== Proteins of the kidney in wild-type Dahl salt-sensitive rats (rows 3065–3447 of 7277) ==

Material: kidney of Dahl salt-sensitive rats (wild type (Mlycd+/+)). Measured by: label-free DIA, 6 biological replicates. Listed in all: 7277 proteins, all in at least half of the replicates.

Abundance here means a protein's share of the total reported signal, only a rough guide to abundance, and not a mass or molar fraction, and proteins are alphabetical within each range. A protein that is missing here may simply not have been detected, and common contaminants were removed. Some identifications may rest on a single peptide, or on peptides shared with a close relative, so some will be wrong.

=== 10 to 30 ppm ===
Gene	Description
A0A1W2Q6I2	
A0A8I5ZJ57	
A0A8I5ZP71	
A0A8I6AH21	
A0A8I6G2U9	
A0A8I6GLQ3	
A0A8J8YRV3	
Aamp	Angio-associated, migratory cell protein
Abca3	Phospholipid-transporting ATPase ABCA3
Acot12	Acetyl-coenzyme A thioesterase
Acot3	Acyl-CoA thioesterase 3
Actg2	Actin, gamma-enteric smooth muscle
Acyp2	Acylphosphatase-2
Agpat3	1-acylglycerol-3-phosphate O-acyltransferase 3
Agps	Alkyldihydroxyacetonephosphate synthase, peroxisomal
Agtrap	Type-1 angiotensin II receptor-associated protein
Ahcyl1	S-adenosylhomocysteine hydrolase-like protein 1
Aifm2	Ferroptosis suppressor protein 1
Akap10	A-kinase anchor protein 10, mitochondrial
Akap12	A-kinase anchor protein 12
Angel2	Angel homolog 2
Ankrd28	Serine/threonine-protein phosphatase 6 regulatory ankyrin repeat subunit A
Antkmt	Adenine nucleotide translocase lysine methyltransferase
Ap1m2	AP-1 complex subunit mu-2
Ap1s3	AP complex subunit sigma
Ap3m2	AP-3 complex subunit mu-2
Apoa2	Apolipoprotein A-II
Arfgap1	ADP-ribosylation factor GTPase-activating protein 1
Arg2	Arginase-2, mitochondrial
Arhgap18	Rho GTPase-activating protein 18
Arhgap32	Rho GTPase activating protein 32
Arhgap35	Rho GTPase-activating protein 35
Arhgef10l	Rho guanine nucleotide exchange factor 10-like protein
Arhgef18	Rho/Rac guanine nucleotide exchange factor 18
Armc10	Armadillo repeat-containing protein 10
Arpc3	Actin-related protein 2/3 complex subunit 3
Arrb1	Beta-arrestin-1
Aspscr1	ASPSCR1 tether for SLC2A4, UBX domain containing
Atg16l1	Autophagy-related protein 16-1
Atg3	Ubiquitin-like-conjugating enzyme ATG3
Atg5	Autophagy protein 5
Atp1b4	Protein ATP1B4
Aup1	Lipid droplet-regulating VLDL assembly factor AUP1
B0BNI6	
B1H249	
B1WBY5	
B2GUX5	
B2RZ57	
B5DF65	
Bcas2	Pre-mRNA-splicing factor SPF27
Bcr	Breakpoint cluster region protein
Bid	BH3-interacting domain death agonist
Bloc1s4	Biogenesis of lysosomal organelles complex 1 subunit 4
Bnip1	Vesicle transport protein SEC20
Bri3bp	Bri3 binding protein
C1galt1c1	C1GALT1-specific chaperone 1
Cab39l	Calcium binding protein 39-like
Capg	Macrophage-capping protein
Carmil1	Capping protein regulator and myosin 1 linker 1
Cbx1	Chromobox 1
Ccdc124	Coiled-coil domain containing 124
Ccdc43	Coiled-coil domain-containing protein 43
Ccdc90b	Coiled-coil domain-containing protein 90B, mitochondrial
Cd200	OX-2 membrane glycoprotein
Cd34	CD34 antigen isoform 2
Cdk11b	Cyclin-dependent kinase 11B
Cdkn1b	Cyclin-dependent kinase inhibitor 1B
Ces1d	Carboxylesterase 1D
Cgref1	Cell growth regulator with EF hand domain protein 1
Cherp	Calcium homeostasis endoplasmic reticulum protein
Chkb	Choline/ethanolamine kinase
Clcn4	H(+)/Cl(-) exchange transporter 4
Clk2	dual-specificity kinase
Clu	Clusterin
Cnih4	Cornichon family member 4
Cnn1	Calponin-1
Cnot10	CCR4-NOT transcription complex subunit 10
Cnot9	CCR4-NOT transcription complex subunit 9
Cog4	Conserved oligomeric Golgi complex subunit 4
Coq3	Ubiquinone biosynthesis O-methyltransferase, mitochondrial
Crkl	Crk-like protein
Csnk2a2	Casein kinase II subunit alpha
Cstf2	Cleavage stimulation factor subunit 2
Cttnbp2	Cortactin-binding protein 2
Cuedc1	CUE domain containing 1
Custos	Protein CUSTOS
Cxadr	Coxsackievirus and adenovirus receptor homolog
Cyp2d1	Cytochrome P450 2D1
Cyp51a1	Lanosterol 14-alpha demethylase
Cys1	Cystin 1
D3Z8W0	
D3ZKH2	
D4A533	
D4A746	
Dhrs11	Dehydrogenase/reductase SDR family member 11
Dhrs7b	Dehydrogenase/reductase SDR family member 7B
Diaph2	Diaphanous-related formin 2
Dkc1	H/ACA ribonucleoprotein complex subunit DKC1
Dmac2	Distal membrane-arm assembly complex protein 2
Dnajb1	DnaJ heat shock protein family (Hsp40) member B1
Dnajb4	DnaJ heat shock protein family (Hsp40) member B4
Dnlz	DNL-type zinc finger
Dock7	Dedicator of cytokinesis 7
Dock8	Dedicator of cytokinesis 8
Dohh	Deoxyhypusine hydroxylase
Dsp	Desmoplakin
Dync2h1	Cytoplasmic dynein 2 heavy chain 1
Dynll2	Dynein light chain 2, cytoplasmic
Dynlt1	Dynein light chain Tctex-type 1
Ecm1	Extracellular matrix protein 1
Edc3	Enhancer of mRNA-decapping protein 3
Eepd1	Endonuclease/exonuclease/phosphatase family domain-containing protein 1
Efemp1	EGF-containing fibulin-like extracellular matrix protein 1
Eif2b2	Translation initiation factor eIF2B subunit beta
Eif4h	Eukaryotic translation initiation factor 4H
Elmo3	Engulfment and cell motility protein 3
Elovl7	Very long chain fatty acid elongase 7
Elp2	Elongator complex protein 2
Enpp5	Ectonucleotide pyrophosphatase/phosphodiesterase family member 5
Entpd2	Ectonucleoside triphosphate diphosphohydrolase 2
Ephb4	Ephrin type-B receptor 4
Erbb4	Receptor tyrosine-protein kinase erbB-4
Ergic3	Endoplasmic reticulum-Golgi intermediate compartment protein
Esam	Endothelial cell-selective adhesion molecule
Etnk1	ethanolamine kinase
Exosc8	Ribosomal RNA-processing protein 43
Fads1	Acyl-CoA (8-3)-desaturase
Fam107b	Protein FAM107B
Fam162a	Protein FAM162A
Fam241b	Family with sequence similarity 241 member B, pseudogene 1
Fastkd2	FAST kinase domain-containing protein 2, mitochondrial
Fbp2	Fructose-1,6-bisphosphatase isozyme 2
Fgf1	Fibroblast growth factor 1
Fkbp11	peptidylprolyl isomerase
Fmr1	Fragile X messenger ribonucleoprotein 1
Fn3k	protein-ribulosamine 3-kinase
Fnbp1	Formin-binding protein 1
Fnta	Protein farnesyltransferase/geranylgeranyltransferase type-1 subunit alpha
Frmd8	FERM domain-containing protein 8
Fut11	GDP-fucose protein O-fucosyltransferase 4
Gale	UDP-glucose 4-epimerase
Galnt1	Polypeptide N-acetylgalactosaminyltransferase 1
Gbp2	Guanylate-binding protein 2
Gbp7	Guanylate binding protein 7
Get4	Sad1 and UNC84 domain containing 1
Ggh	Gamma-glutamyl hydrolase
Git2	ARF GTPase-activating protein GIT2
Glipr2	Golgi-associated plant pathogenesis-related protein 1
Gna12	Guanine nucleotide-binding protein subunit alpha-12
Gpaa1	Glycosylphosphatidylinositol anchor attachment 1
Gpat3	Glycerol-3-phosphate acyltransferase 3
Gramd1b	GRAM domain containing 1B
Gramd4	GRAM domain-containing protein 4
Grk5	G protein-coupled receptor kinase 5
Gsdmd	Gasdermin D
Gtpbp1	GTP-binding protein 1
Hacd3	Very-long-chain (3R)-3-hydroxyacyl-CoA dehydratase
Hax1	HCLS1-associated protein X-1
Hbs1l	HBS1-like protein
Hdac2	Histone deacetylase 2
Hdhd5	Haloacid dehalogenase-like hydrolase domain-containing 5
Heatr5b	HEAT repeat-containing protein 5B
Hexim1	Protein HEXIM1
Hmbs	Porphobilinogen deaminase
Hnrnpa0	Heterogeneous nuclear ribonucleoprotein A0
Hpgd	15-hydroxyprostaglandin dehydrogenase [NAD(+)]
Hspa13	Heat shock 70 kDa protein 13
Hspbp1	Hsp70-binding protein 1
Idi1	Isopentenyl-diphosphate Delta-isomerase 1
Idnk	Probable gluconokinase
ifitm3	Interferon-induced transmembrane protein 3
Igf1r	Insulin-like growth factor 1 receptor
Il1rl2	Interleukin-1 receptor-like 2
Ilf2	Interleukin enhancer-binding factor 2
Irgm	Immunity-related GTPase family M protein
Itgb2	Integrin beta
Itih3	Inter-alpha-trypsin inhibitor heavy chain H3
Itprid2	ITPR interacting domain containing 2
Iws1	Protein IWS1 homolog
Jakmip1	Janus kinase and microtubule-interacting protein 1
Kif1c	Kinesin-like protein KIF1C
Kif2a	Kinesin-like protein KIF2A
Kifc3	Kinesin-like protein
Kpna3	Importin subunit alpha
Lamp1	Lysosome-associated membrane glycoprotein 1
Lars2	leucine--tRNA ligase
Lgals2	Galectin-2
Lmf2	Lipase maturation factor 2
LOC120100841	Guanine nucleotide exchange factor MSS4
Lrrc40	Leucine rich repeat containing 40
Lrrc8d	Volume-regulated anion channel subunit LRRC8D
Lrrfip1	Leucine-rich repeat flightless-interacting protein 1
Lxn	Latexin
Lzts3	Leucine zipper putative tumor suppressor 3
Mafg	Transcription factor MafG
Mcur1	Mitochondrial calcium uniporter regulator 1
Me3	Malic enzyme
Mocs1	Molybdenum cofactor biosynthesis protein 1
Mpzl2	Myelin protein zero-like 2
Mrpl10	Large ribosomal subunit protein uL10m
Mrpl34	Large ribosomal subunit protein bL34m
Mrpl41	Large ribosomal subunit protein mL41
Mrpl48	Mitochondrial ribosomal protein L48
Mrps24	Mitochondrial ribosomal protein S24
Mtm1	Myotubularin
Mtmr12	Myotubularin-related protein 12
Mtr	Methionine synthase
Mtrf1	Mitochondrial translation release factor 1
Mturn	Maturin
Naa25	N-alpha-acetyltransferase 25, NatB auxiliary subunit
Naa30	N-alpha-acetyltransferase 30
Nans	N-acetylneuraminate-9-phosphate synthase
Ndufa10	NADH dehydrogenase [ubiquinone] 1 alpha subcomplex subunit 10, mitochondrial
Ndufab1	Acyl carrier protein
Nectin2	Nectin cell adhesion molecule 2
Nemf	Ribosome quality control complex subunit NEMF
Nfic	Nuclear factor 1
Nob1	RNA-binding protein NOB1
Nolc1	Nucleolar and coiled-body phosphoprotein 1
Nphs2	Podocin
Nrbp1	Nuclear receptor-binding protein
Nsdhl	Sterol-4-alpha-carboxylate 3-dehydrogenase, decarboxylating
Nsun2	tRNA (cytosine(34)-C(5))-methyltransferase
Numbl	Numb-like protein
Nup37	Nucleoporin Nup37
Nup54	Nuclear pore complex protein Nup54
Nup85	Nuclear pore complex protein Nup85
Ogdhl	2-oxoglutarate dehydrogenase-like, mitochondrial
Ogfr	Opioid growth factor receptor
Otulin	ubiquitinyl hydrolase 1
P4ha1	Prolyl 4-hydroxylase subunit alpha-1
Pabpc2	Poly(A) binding protein, cytoplasmic 2
Pacs1	Phosphofurin acidic cluster sorting protein 1
Paip1	Polyadenylate-binding protein-interacting protein 1
Parp14	Poly [ADP-ribose] polymerase
Paxx	PAXX, non-homologous end joining factor
Pbxip1	Pre-B-cell leukemia transcription factor-interacting protein 1
Pcmtd1	Protein-L-isoaspartate O-methyltransferase domain-containing protein 1
Pdgfrb	Platelet-derived growth factor receptor beta
Pdk1	[Pyruvate dehydrogenase (acetyl-transferring)] kinase isozyme 1, mitochondrial
Pdpr	Pyruvate dehydrogenase phosphatase regulatory subunit, mitochondrial
Pds5b	Sister chromatid cohesion protein PDS5 homolog B
Pdxk	Pyridoxal kinase
Pex1	Peroxisomal ATPase PEX1
Pex5	Peroxisomal targeting signal 1 receptor
Pex6	Peroxisomal ATPase PEX6
Pfkfb2	6-phosphofructo-2-kinase/fructose-2,6-bisphosphatase 2
Pgghg	Protein-glucosylgalactosylhydroxylysine glucosidase
Phldb1	Pleckstrin homology-like domain family B member 1
Pigu	GPI-anchor transamidase component PIGU
Pin4	Peptidyl-prolyl cis-trans isomerase
Pip4p1	Type 1 phosphatidylinositol 4,5-bisphosphate 4-phosphatase
Pitpnc1	Phosphatidylinositol transfer protein, cytoplasmic 1
Pkn2	Serine/threonine-protein kinase N2
Pld4	Phospholipase D family, member 4
Pofut2	GDP-fucose protein O-fucosyltransferase 2
Polr2c	DNA-directed RNA polymerase II subunit RPB3
Polr2e	DNA-directed RNA polymerases I, II, and III subunit RPABC1
Ppfibp1	PPFIA binding protein 1
Ppia-ps13	Peptidyl-prolyl cis-trans isomerase
Ppm1g	Protein phosphatase 1G
Ppm1h	Protein phosphatase 1H
Ppp1cb	Serine/threonine-protein phosphatase PP1-beta catalytic subunit
Ppp1r12c	Protein phosphatase 1 regulatory subunit
Prkab1	5'-AMP-activated protein kinase subunit beta-1
Prkcd	Protein kinase C delta type
Prrc2c	Proline-rich coiled-coil 2C
Psip1	PC4 and SFRS1-interacting protein
Ptbp3	Polypyrimidine tract-binding protein 3
Ptgds	Prostaglandin-H2 D-isomerase
Ptpn13	Tyrosine-protein phosphatase non-receptor type 13
Ptpra	Receptor-type tyrosine-protein phosphatase alpha
Ptprg	Receptor-type tyrosine-protein phosphatase gamma
Q4V794	
Q5M890	
Q5U2U3	
Q5XIG9	
Q5XIN4	
Q6AYB2	
Rab43	Ras-related protein Rab-43
Rabep1	Rab GTPase-binding effector protein 1
Rabl6	RAB, member RAS oncogene family-like 6
Raver1	Ribonucleoprotein PTB-binding 1
Rbm17	Splicing factor 45
Rbmx	RNA-binding motif protein, X chromosome
Rdh14	Retinol dehydrogenase 14
Reps2	RALBP1 associated Eps domain containing 2
Rfc4	Replication factor C subunit 4
RGD1309362	Similar to interferon-inducible GTPase
RGD1559575	Similar to novel protein
Ripk1	Receptor-interacting serine/threonine-protein kinase 1
Rnf146	E3 ubiquitin-protein ligase RNF146
Rnf2	E3 ubiquitin-protein ligase RING2
Rprd1a	Regulation of nuclear pre-mRNA domain-containing protein 1A
Rprd1b	Regulation of nuclear pre-mRNA domain-containing protein
Rps27a	Ubiquitin-ribosomal protein eS31 fusion protein
Ryr1	Ryanodine receptor 1
Scin	Scinderin
Sdf2l1	Stromal cell-derived factor 2-like 1
Sdhc	Succinate dehydrogenase cytochrome b560 subunit, mitochondrial
Sec24b	SEC24 homolog B, COPII coat complex component
Sf3b6	Splicing factor 3B subunit 6
Sfxn2	Sidoreflexin
Shank3	SH3 and multiple ankyrin repeat domains protein 3
Shroom2	Protein Shroom2
Sirt3	Sirtuin 3
Slc13a2	Solute carrier family 13 member 2
Slc15a2	Solute carrier family 15 member 2
Slc16a4	Monocarboxylate transporter 5
Slc16a7	Monocarboxylate transporter 2
Slc22a22	Solute carrier family 22 member 22
Slc25a22	Mitochondrial glutamate carrier 1
Slc25a25	Mitochondrial adenyl nucleotide antiporter SLC25A25
Slc26a4	Pendrin
Slc2a1	Solute carrier family 2, facilitated glucose transporter member 1
Slc30a7	Zinc transporter 7
Slc35a1	Solute carrier family 35 member A1
Slc44a4	Choline transporter-like protein 4
Slitrk6	SLIT and NTRK-like family, member 6
Smad2	Mothers against decapentaplegic homolog 2
Smarcb1	SWI/SNF-related matrix-associated actin-dependent regulator of chromatin subfamily B member 1
Smarcd2	SWI/SNF-related matrix-associated actin-dependent regulator of chromatin subfamily D member 2
Snrpf	Small nuclear ribonucleoprotein F
Snta1	Alpha-1-syntrophin
Snx30	Sorting nexin-30
Son	Protein SON
Sorcs2	Sortilin-related VPS10 domain containing receptor 2
Sparc	SPARC
Spcs1	Signal peptidase complex subunit 1
Spcs2	Signal peptidase complex subunit 2
Spint2	Kunitz-type protease inhibitor 2
Sppl2a	Signal peptide peptidase-like 2A
Spryd7	SPRY domain-containing protein 7
Srsf9	Serine/arginine-rich splicing factor 9
St3gal6	Type 2 lactosamine alpha-2,3-sialyltransferase
Stag1	Cohesin subunit SA
Stard5	StAR-related lipid transfer protein 5
Sts	Steryl-sulfatase
Stxbp5	Syntaxin-binding protein 5
Sun1	Sad1 and UNC84 domain containing 1
Tatdn1	Deoxyribonuclease TATDN1
Tbc1d15	TBC1 domain family, member 15
Tbc1d23	TBC1 domain family member 23
Tbce	Tubulin-specific chaperone E
Tbck	TBC1 domain containing kinase
Timm10b	Mitochondrial import inner membrane translocase subunit Tim10 B
Tm9sf1	Transmembrane 9 superfamily member 1
Tmem167a	Protein kish
Tmem223	Transmembrane protein 223
Tmx4	Thioredoxin-related transmembrane protein 4
Tnpo3	Transportin 3
Tns2	Tensin 2
Trip11	Thyroid hormone receptor interactor 11
Ttc39b	Tetratricopeptide repeat protein 39B
Twf2	Twinfilin actin-binding protein 2
U2af1	U2 small nuclear RNA auxiliary factor 1
Ublcp1	Ubiquitin-like domain-containing CTD phosphatase 1
Ubqln2	Ubiquilin 2
Uchl3	Ubiquitin carboxyl-terminal hydrolase isozyme L3
Uck1	Uridine-cytidine kinase
Ufsp2	Ufm1-specific protease 2
Unc119b	Malectin
Unc45a	Protein unc-45 homolog A
Urad	2-oxo-4-hydroxy-4-carboxy-5-ureidoimidazoline decarboxylase
Use1	Vesicle transport protein USE1
Usp47	Ubiquitin carboxyl-terminal hydrolase 47
Usp8	Ubiquitin carboxyl-terminal hydrolase 8
Vamp2	Vesicle-associated membrane protein 2
Vav2	Vav guanine nucleotide exchange factor 2
Vps18	Vacuolar protein sorting-associated protein 18 homolog
Vps33b	Vacuolar protein sorting-associated protein 33B
Vps35l	VPS35 endosomal protein-sorting factor-like
Vps36	Vacuolar protein-sorting-associated protein 36
Vps50	Syndetin
Wdfy1	WD repeat and FYVE domain-containing protein 1
Wdr13	WD repeat domain 13
Wdr7	WD repeat-containing protein 7
Wdr81	WD repeat-containing protein 81
Xrcc6	X-ray repair cross complementing 6
Yap1	Transcriptional coactivator YAP1
Yipf1	Protein YIPF1
Zfp706	Zinc finger protein 706
Zhx2	Zinc fingers and homeoboxes protein 2